## Psmd7 (26S proteasome non-ATPase regulatory subunit 7), Mus musculus (entries 1 to 220 of 440)

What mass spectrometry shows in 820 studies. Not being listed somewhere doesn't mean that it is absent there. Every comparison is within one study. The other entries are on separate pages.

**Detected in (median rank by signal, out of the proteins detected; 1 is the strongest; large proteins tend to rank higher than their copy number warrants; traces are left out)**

paw skin | #340 of 6900 (2 studies, 69 to 610)
muscle stem cells | #320 of 5900 (2 studies, 44 to 590)
mini-oocytes | #340 of 6000 (1 study)
pluripotent stem cells | #360 of 7000 (1 study)
LM3 cells | #350 of 5800 (1 study)
granulosa cells | #260 of 3200 (1 study)
iKras PDAC cells | #340 of 5100 (1 study)
gastruloids | #380 of 5000 (1 study)
RAW264.7 cells (Mus musculus with Streptococcus suis) | #300 of 2800 (1 study)
cancer-associated fibroblasts | #420 of 5500 (1 study)
tenocytes | #450 of 6200 (1 study)
small cell lung cancer cells | #460 of 5700 (1 study)
AML cells | #450 of 5600 (1 study)
retinal progenitor cells | #420 of 4700 (1 study)
primary myoblasts | #450 of 5000 (2 studies, 280 to 620)
primary neurons | #610 of 9200 (1 study)
Hepa 1-6 cells | #520 of 6100 (2 studies, 300 to 740)
embryonic cerebral cortex | #520 of 6200 (2 studies, 310 to 740)
cortical cultures (Mus musculus with Human alphaherpesvirus 1) | #430 of 4100 (1 study)
pericytes | #500 of 5000 (1 study)
inhibitory forebrain neurons | #430 of 3800 (1 study)
blood progenitor cells | #650 of 8300 (1 study)
Ba/F3 cells | #500 of 4900 (3 studies, 450 to 550)
C2C12 cells | #560 of 6100 (2 studies, 440 to 680)
CGR8 cells | #570 of 6000 (1 study)
round spermatids | #580 of 6100 (2 studies, 500 to 660)
γδT17 cells | #590 of 6100 (1 study)
sperm | #490 of 4200 (3 studies, 380 to 680)
cultured microglia | #640 of 7000 (1 study)
Pfa1 cells | #500 of 4100 (1 study)
somites | #670 of 7500 (1 study)
lymph node fibroblastic reticular cells | #420 of 2800 (1 study)
Hoxb8 progenitor cells | #550 of 4800 (1 study)
forebrain excitatory neurons | #550 of 4700 (1 study)
cardiac endothelial cells | #370 of 2100 (1 study)
CLU177 cells | #520 of 4100 (1 study)
anterior presomitic mesoderm | #710 of 7500 (1 study)
IMG microglial cells | #720 of 7700 (2 studies, 560 to 870)
neuroblastoma tumor | #750 of 8200 (2 studies, 720 to 780)
pancreatic cancer organoids | #590 of 5100 (1 study)
T cells | #590 of 5100 (4 studies, 300 to 880)
posterior presomitic mesoderm | #720 of 7400 (1 study)
neural stem cells | #500 of 3600 (4 studies, 300 to 890)
CD4+ T cells | #690 of 6600 (8 studies, middle half 620 to 840)
Hoxb8-derived macrophages | #610 of 5100 (2 studies, 440 to 780)
activated splenocytes | #610 of 5000 (1 study)
rectus femoris muscle | #450 of 2700 (1 study)
C2C12 myoblasts | #360 of 1700 (1 study)
embryonic stem cells | #610 of 4900 (26 studies, middle half 460 to 850)
spinal cord stem cell cultures | #610 of 4900 (1 study)
fetal liver HSPCs | #540 of 3800 (1 study)
colon (Mus musculus with Citrobacter rodentium) | #620 of 4700 (1 study)
bEnd.3 cells | #660 of 5300 (2 studies, 570 to 750)
leukemia stem cells | #720 of 6100 (2 studies, 620 to 810)
thymus | #810 of 7800 (3 studies, 650 to 870)
head | #700 of 5800 (1 study)
calvarial osteoblasts | #650 of 4800 (1 study)
AML12 cells | #600 of 4100 (3 studies, 550 to 1100)
blood basophils | #580 of 3700 (1 study)
cortical neurons | #670 of 4900 (9 studies, middle half 580 to 710)
forepaw | #570 of 3500 (1 study)
activated B cells | #860 of 7800 (2 studies, 770 to 940)
midbrain | #690 of 5100 (1 study)
pancreas | #810 of 7000 (3 studies, 690 to 1100)
hippocampal neurons | #840 of 7300 (2 studies, 780 to 900)
lens | #550 of 3100 (2 studies, 490 to 610)
NIH-3T3 cells | #650 of 4300 (9 studies, middle half 620 to 1000)
CD8+ T cells | #810 of 6500 (15 studies, middle half 630 to 1000)
mast cells | #820 of 6600 (1 study)
dorsal root ganglion macrophages | #440 of 1900 (1 study)
cortical neurons (Mus musculus with West Nile virus) | #720 of 4800 (1 study)
Neuro-2a cells | #750 of 5200 (4 studies, 590 to 990)
spinal cord neural stem cells | #760 of 5400 (1 study)
GT1-7 cells | #630 of 3700 (1 study)
hepatoma cells | #970 of 8600 (1 study)
bone marrow inflammatory monocytes | #860 of 6700 (1 study)
marginal zone B cells | #740 of 4900 (1 study)
blood myeloid cells | #820 of 6000 (1 study)
splenic marginal zone B cells | #740 of 4900 (1 study)
spinal cord macrophages | #970 of 8400 (1 study)
hematopoietic progenitor cells | #860 of 6600 (1 study)
lineage-negative bone marrow cells | #670 of 4000 (1 study)
left atrium | #780 of 5300 (2 studies, 670 to 880)
lung adenocarcinoma cells | #800 of 5500 (1 study)
right atrium | #800 of 5500 (2 studies, 790 to 810)
lung fibroblasts | #910 of 7100 (1 study)
cortico-hippocampal neurons | #670 of 3800 (1 study)
kidney medullary cells | #710 of 4200 (1 study)
reticulocytes | #490 of 2000 (1 study)
Y1 cells | #640 of 3400 (1 study)
MPC3 cells | #560 of 2500 (1 study)
pancreatic epithelial cells | #810 of 5400 (1 study)
CT26 cells | #510 of 2100 (1 study)
thoracic aorta | #1000 of 7900 (1 study)
spermatocytes | #940 of 7000 (1 study)
macrophages | #830 of 5500 (2 studies, 720 to 940)
gastrocnemius muscle | #660 of 3400 (5 studies, 590 to 990)
full-grown oocytes | #640 of 3200 (2 studies, 470 to 810)
lung tumor | #800 of 5000 (2 studies, 700 to 900)
neocortex | #810 of 5100 (1 study)
gonadal white adipocytes | #990 of 7600 (1 study)
Hoxb8-derived neutrophils | #720 of 3900 (1 study)
activated T cells | #550 of 2300 (1 study)
MutuDC cells | #920 of 6400 (1 study)
kidney tubules | #900 of 6100 (2 studies, 860 to 940)
BV-2 cells | #900 of 6000 (5 studies, 590 to 1200)
T-cell blasts | #750 of 4100 (1 study)
mIMCD-3 cells | #830 of 5100 (2 studies, 770 to 890)
Pfa1 embryonic fibroblasts | #510 of 1900 (1 study)
gonadal adipose tissue | #940 of 6400 (1 study)
embryonic fibroblasts | #820 of 4800 (26 studies, middle half 640 to 870)
blastocyst | #760 of 4200 (5 studies, 600 to 1100)
saliva | #620 of 2700 (1 study)
natural killer cells | #800 of 4600 (2 studies, 600 to 1000)
cytotoxic T cells | #970 of 6600 (5 studies, 870 to 1000)
pancreatic cancer cells | #1000 of 7100 (1 study)
soleus muscle | #790 of 4200 (7 studies, 410 to 1100)
peripheral nerve | #660 of 2900 (1 study)
ovary | #1000 of 6900 (2 studies, 850 to 1200)
fibroblasts | #980 of 6400 (2 studies, 650 to 1300)
cortical thymic epithelial cells | #660 of 2900 (1 study)
lens fiber cells | #590 of 2300 (1 study)
osteoclasts | #720 of 3400 (1 study)
small intestine | #950 of 6000 (2 studies, 710 to 1200)
cortical cultures | #640 of 2700 (2 studies, 630 to 650)
pancreatic islets | #940 of 5700 (6 studies, 490 to 1700)
neural progenitor cells | #610 of 2400 (3 studies, 530 to 670)
spermatogonia | #970 of 5900 (2 studies, 550 to 1400)
testis | #900 of 5200 (9 studies, middle half 630 to 1000)
visceral adipose tissue | #1200 of 8700 (1 study)
tail tendon | #620 of 2300 (1 study)
alveolar macrophages | #810 of 4000 (1 study)
distal colon | #1000 of 6000 (1 study)
mixed forebrain culture | #750 of 3300 (1 study)
ileum | #1000 of 6100 (1 study)
intestinal organoids | #880 of 4600 (3 studies, 730 to 1500)
NCU10K cells | #780 of 3600 (1 study)
KPK cells | #790 of 3700 (1 study)
bone marrow | #880 of 4400 (4 studies, 670 to 1500)
preosteoclasts | #980 of 5600 (1 study)
RAW264.7 cells | #940 of 5100 (4 studies, 440 to 1300)
reprogrammed hepatocytes | #820 of 3800 (1 study)
pre-B cells | #730 of 3000 (2 studies, 720 to 740)
large intestine | #1100 of 7300 (1 study)
preCFU-E bone marrow progenitors | #890 of 4400 (1 study)
muscle satellite cells | #700 of 2700 (1 study)
abscess interface (Mus musculus with Staphylococcus aureus) | #630 of 2200 (1 study)
back skin | #810 of 3600 (1 study)
spleen | #1100 of 6300 (12 studies, middle half 880 to 1200)
podocytes | #1000 of 5500 (2 studies, 530 to 1500)
bone marrow pro/pre-B cells | #880 of 4200 (1 study)
hypothalamus | #960 of 5000 (8 studies, middle half 820 to 1200)
proximal colon | #1000 of 5900 (1 study)
renal proximal tubule cells | #620 of 2000 (1 study)
adipose tissue | #1100 of 6500 (1 study)
B16 cells | #1000 of 5600 (1 study)
stomach | #1200 of 7700 (3 studies, 1100 to 1700)
germinal vesicle oocytes | #860 of 3800 (2 studies)
liver | #970 of 4800 (88 studies, middle half 820 to 1200)
right ventricle | #980 of 4900 (3 studies, 800 to 2000)
oocytes and preimplantation embryos | #740 of 2600 (1 study)
immortalized bone marrow-derived macrophages | #960 of 4400 (5 studies, 160 to 1500)
cornea | #430 of 880 (1 study)
frontal cortex | #1100 of 5400 (2 studies, 970 to 1200)
epididymal white adipose tissue | #1000 of 4800 (5 studies, 290 to 1800)
spleen B cells | #1100 of 5900 (2 studies, 980 to 1300)
preMegE bone marrow progenitors | #950 of 4200 (1 study)
immortalized macrophages | #860 of 3400 (2 studies, 740 to 990)
dentate gyrus granule cell layer | #900 of 3700 (1 study)
triceps brachii muscle | #660 of 2000 (1 study)
embryo | #1100 of 5400 (2 studies, 910 to 1300)
LSK hematopoietic stem and progenitor cells | #580 of 1500 (1 study)
MIN6 cells | #1100 of 5600 (2 studies, 520 to 1700)
C2C12 myotubes | #910 of 3700 (4 studies, 730 to 1300)
lung tumor-derived cells | #640 of 1800 (1 study)
colon crypt stem cells | #600 of 1600 (1 study)
microglia | #1100 of 5600 (10 studies, middle half 850 to 1300)
hippocampal CA pyramidal cell layer | #930 of 3800 (1 study)
nucleus pulposus | #990 of 4300 (1 study)
nucleus accumbens | #890 of 3400 (2 studies, 770 to 1000)
bone marrow-derived macrophages (Mus musculus with Mycobacterium avium) | #710 of 2100 (1 study)
cornea (Mus musculus with Homo sapiens) | #440 of 830 (1 study)
bone marrow monocytes | #990 of 4100 (1 study)
dorsal root ganglion | #1400 of 7900 (3 studies, 1000 to 1400)
jejunum | #1000 of 4500 (4 studies, 720 to 2500)
left ventricle | #1100 of 4800 (5 studies, 760 to 2100)
kidney | #1100 of 5100 (27 studies, middle half 1000 to 1400)
embryo head | #1300 of 7400 (1 study)
3T3-L1 adipocytes | #840 of 3000 (1 study)
tibialis anterior muscle | #690 of 2000 (3 studies, 690 to 850)
aorta | #990 of 4000 (4 studies, 900 to 1100)
mammary tumor cells | #830 of 2800 (2 studies, 460 to 1200)
bone marrow-derived macrophages | #940 of 3600 (13 studies, middle half 800 to 1100)
Paneth cells | #1100 of 4600 (1 study)
liver endothelial cells | #1000 of 4100 (1 study)
Th17 cells | #1100 of 4600 (2 studies, 660 to 1500)
TtT/GF cells | #700 of 2000 (1 study)
glomerulus | #1000 of 4200 (5 studies, 910 to 1400)
glomeruli | #1600 of 9700 (1 study)
kidney glomerulus | #1500 of 8800 (1 study)
heart infarct border zone | #860 of 2900 (1 study)
intestine | #1400 of 7600 (3 studies, 1100 to 1500)
brainstem | #1100 of 5000 (2 studies, 1000 to 1300)
monocytic MDSCs | #700 of 1900 (1 study)
primary hepatocytes | #1100 of 4900 (2 studies, 910 to 1400)
MII oocytes | #1200 of 5200 (3 studies, 940 to 1800)
MEF cells | #1200 of 5100 (1 study)
LLC cells | #1200 of 5500 (1 study)
Paneth cells (Mus musculus with Salmonella enterica) | #1100 of 4600 (1 study)
colon | #960 of 3300 (12 studies, middle half 780 to 1200)
forearm bone | #1300 of 6400 (1 study)
naive CD8+ T cells | #1100 of 4700 (2 studies, 730 to 1600)
colon absorptive progenitor cells | #680 of 1600 (1 study)
spleen T cells | #960 of 3300 (1 study)
bone marrow-derived dendritic cells | #900 of 2900 (2 studies, 640 to 1200)
cortical projection neurons | #640 of 1400 (1 study)
cortex | #980 of 3400 (4 studies, 560 to 1100)
EpH4 cells | #720 of 1800 (1 study)
extensor digitorum longus muscle | #990 of 3400 (2 studies, 930 to 1100)
ML-1 cells | #1400 of 7000 (1 study)